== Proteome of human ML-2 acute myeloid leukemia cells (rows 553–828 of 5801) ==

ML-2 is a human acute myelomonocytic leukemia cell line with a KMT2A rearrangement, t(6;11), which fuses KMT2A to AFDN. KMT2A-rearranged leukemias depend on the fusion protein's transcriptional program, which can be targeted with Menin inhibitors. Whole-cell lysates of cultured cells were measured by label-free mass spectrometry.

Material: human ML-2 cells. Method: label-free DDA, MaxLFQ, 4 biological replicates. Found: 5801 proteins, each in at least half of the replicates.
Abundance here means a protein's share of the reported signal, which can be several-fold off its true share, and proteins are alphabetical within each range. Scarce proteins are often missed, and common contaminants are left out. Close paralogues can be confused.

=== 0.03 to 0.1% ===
- AFG3L2 [Q9Y4W6]
- AGPS [O00116]
- ALDH18A1 [P54886]
- ANXA1 [P04083]
- ANXA11 [P50995]
- ARHGAP45 [Q92619]
- ATP6V1A [P38606]
- B2M [P61769]
- BCLAF1 [Q9NYF8]
- BUB3 [O43684]
- CAPN1 [P07384]
- CDK1 [P06493]
- CKAP5 [Q14008]
- CNBP [P62633]
- CNOT1 [A5YKK6]
- COX5A [P20674]
- CPNE1 [Q99829]
- CTSD [P07339]
- DDX46 [Q7L014]
- DLD [P09622]
- DNM2 [P50570]
- DTYMK [P23919]
- EIF2S2 [P20042]
- EIF3D [O15371]
- EIF3E [P60228]
- EIF3F [O00303]
- EIF3I [Q13347]
- EPB41L2 [O43491]
- ESYT2 [A0FGR8]
- F10 [P00742]
- GATD3 [P0DPI2]
- GSPT1 [P15170]
- GSR [P00390]
- H1-10 [Q92522]
- H2AC21 [Q8IUE6]
- HCFC1 [P51610]
- HEXA [P06865]
- HSD17B10 [Q99714]
- KTN1 [Q86UP2]
- LAMP2 [P13473]
- LMAN1 [P49257]
- LMNB2 [Q03252]
- LRPAP1 [P30533]
- LRRFIP1 [Q32MZ4]
- MAPRE1 [Q15691]
- MTA2 [O94776]
- MTPN [P58546]
- MYCBP2 [O75592]
- NOMO2/NOMO3 [Q5JPE7]
- NSUN2 [Q08J23]
- NUDT21 [O43809]
- NUP205 [Q92621]
- OGDH [Q02218]
- PDS5A [Q29RF7]
- PLEK [P08567]
- PRPS1 [P60891]
- PSMC4 [P43686]
- PSMD6 [Q15008]
- RAB10 [P61026]
- RAB14 [P61106]
- RAD23B [P54727]
- RB1 [P06400]
- RPL19 [P84098]
- RPL21 [P46778]
- RPL34 [P49207]
- RPS15 [P62841]
- RPS21 [P63220]
- RTCB [Q9Y3I0]
- RTN4 [Q9NQC3]
- SAMHD1 [Q9Y3Z3]
- SART3 [Q15020]
- SERPINB1 [P30740]
- SF3A1 [Q15459]
- SNRPD2 [P62316]
- SQOR [Q9Y6N5]
- SRSF2 [Q01130]
- SUCLG1 [P53597]
- TECR [Q9NZ01]
- TFRC [P02786]
- TMED10 [P49755]
- TNPO1 [Q92973]
- TOR1AIP1 [Q5JTV8]
- TSN [Q15631]
- TTLL12 [Q14166]
- TUBB8/TUBB8B [Q3ZCM7]
- TXNRD1 [Q16881]
- U2AF1 [Q01081]
- UBA2 [Q9UBT2]
- UBE2L3 [P68036]
- USP14 [P54578]
- USP7 [Q93009]
- VPS13C [Q709C8]
- WDR11 [Q9BZH6]
- XPOT [O43592]

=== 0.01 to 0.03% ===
- ABCF1 [Q8NE71]
- ABHD14B [Q96IU4]
- ACADM [P11310]
- ADA [P00813]
- ADH5 [P11766]
- AIFM1 [O95831]
- AIMP1 [Q12904]
- AIMP2 [Q13155]
- AKR1A1 [P14550]
- ANP32E [Q9BTT0]
- ANXA7 [P20073]
- API5 [Q9BZZ5]
- APOBR [Q0VD83]
- APRT [P07741]
- ARHGEF1 [Q92888]
- ARL8B [Q9NVJ2]
- ARPC3 [O15145]
- ATAD3A [Q9NVI7]
- ATP1B3 [P54709]
- ATP6V1B2 [P21281]
- ATXN10 [Q9UBB4]
- Mitochondrial dicarboxylate carrier (B4DLN1)
- BAZ1B [Q9UIG0]
- BID [P55957]
- BTF3 [P20290]
- CA2 [P00918]
- CCAR1 [Q8IX12]
- CDC37 [Q16543]
- CHORDC1 [Q9UHD1]
- CLTA [P09496]
- CNPY2 [Q9Y2B0]
- CNPY3 [Q9BT09]
- COPG1 [Q9Y678]
- COX5B [P10606]
- CPT1A [P50416]
- CTBP1 [Q13363]
- CTSC [P53634]
- CYB5R3 [P00387]
- CYC1 [P08574]
- CYRIB [Q9NUQ9]
- DBNL [Q9UJU6]
- DCTN1 [Q14203]
- DDT/DDTL [P30046]
- DDX18 [Q9NVP1]
- DHX30 [Q7L2E3]
- DIS3 [Q9Y2L1]
- DLST [P36957]
- DNAJA2 [O60884]
- DPP3 [Q9NY33]
- DPP7 [Q9UHL4]
- EEA1 [Q15075]
- EIF3K [Q9UBQ5]
- ELANE [P08246]
- ERH [P84090]
- ERLIN2 [O94905]
- FANCI [Q9NVI1]
- FARSB [Q9NSD9]
- FDPS [P14324]
- FLII [Q13045]
- FMNL1 [O95466]
- G3BP2 [Q9UN86]
- GBE1 [Q04446]
- GLOD4 [Q9HC38]
- GPX1 [P07203]
- GRK2 [P25098]
- GRPEL1 [Q9HAV7]
- GSTK1 [Q9Y2Q3]
- GTSF1 [Q8WW33]
- H2BC21/H2BC11/H2BC3/… [Q16778]
- H6PD [O95479]
- HEATR1 [Q9H583]
- HINT1 [P49773]
- HMGN1 [P05114]
- HSP90AB2P [Q58FF8]
- HTATSF1 [O43719]
- IARS2 [Q9NSE4]
- IPO4 [Q8TEX9]
- IRF2BP2 [Q7Z5L9]
- ITGB1 [P05556]
- KHDRBS1 [Q07666]
- KPNA2 [P52292]
- KPNA3 [O00505]
- LARP1 [Q6PKG0]
- LBR [Q14739]
- LETM1 [O95202]
- M6PR [P20645]
- MAP4 [E7EVA0]
- METAP1 [P53582]
- MLEC [Q14165]
- MNDA [P41218]
- MRE11 [P49959]
- MTDH [Q86UE4]
- MTREX [P42285]
- MYO18A [Q92614]
- NACA [E9PAV3]
- NAPA [P54920]
- NCAPG [Q9BPX3]
- NEK9 [Q8TD19]
- NOLC1 [Q14978]
- NPC2 [P61916]
- NPEPPS [P55786]
- NUP155 [O75694]
- NUP50 [Q9UKX7]
- NUP98 [P52948]
- OPA1 [O60313]
- PABPN1/BCL2L2 [Q86U42]
- PDCD11 [Q14690]
- PFKP [Q01813]
- PGAM5 [Q96HS1]
- PGM2 [Q96G03]
- PNN [Q9H307]
- POLD1 [P28340]
- POLR2A [P24928]
- PPM1G [O15355]
- PRDX5 [P30044]
- PREP [P48147]
- PRRC2C [Q9Y520]
- PSAP [P07602]
- PSIP1 [O75475]
- PSMA1 [P25786]
- PSMA6 [P60900]
- PSMC1 [P62191]
- PSMC2 [P35998]
- PSMC5 [P62195]
- PSMD12 [O00232]
- PSPC1 [Q8WXF1]
- RBM25 [P49756]
- RBM39 [Q14498]
- RBM8A [Q9Y5S9]
- RHOG [P84095]
- RNF213 [Q63HN8]
- RPL30 [P62888]
- RPL31 [P62899]
- RPLP1 [P05386]
- RPS24 [P62847]
- RPS26/RPS26P11 [P62854]
- RRM1 [P23921]
- SACM1L [Q9NTJ5]
- SAE1 [Q9UBE0]
- SAFB2 [Q14151]
- SEC31A [O94979]
- SEPTIN2 [Q15019]
- SERPINH1 [P50454]
- SF3A3 [Q12874]
- SH3BGRL [O75368]
- SKP1 [P63208]
- SLC25A1 [P53007]
- SLC25A5 [P05141]
- SNU13 [P55769]
- SON [P18583]
- SRM [P19623]
- SRP14 [P37108]
- SRP68 [Q9UHB9]
- SRP9 [P49458]
- SRSF9 [Q13242]
- SSR4 [P51571]
- STAT1 [P42224]
- STT3B [Q8TCJ2]
- SUB1 [P53999]
- SUCLA2 [Q9P2R7]
- SUGT1 [Q9Y2Z0]
- TARDBP [Q13148]
- TBCA [O75347]
- TCERG1 [O14776]
- TCOF1 [Q13428]
- TMED9 [Q9BVK6]
- TMX1 [Q9H3N1]
- TOMM70 [O94826]
- TRA2B [P62995]
- TRIM25 [Q14258]
- TRIM4 [Q9C037]
- TWF2 [Q6IBS0]
- U2SURP [O15042]
- UBA6 [A0AVT1]
- UBE2I [P63279]
- UBR4 [Q5T4S7]
- UBTF [P17480]
- UHRF1 [Q96T88]
- UQCRFS1/UQCRFS1P1 [P47985]
- USO1 [O60763]
- WARS1 [P23381]
- ZC3HAV1 [Q7Z2W4]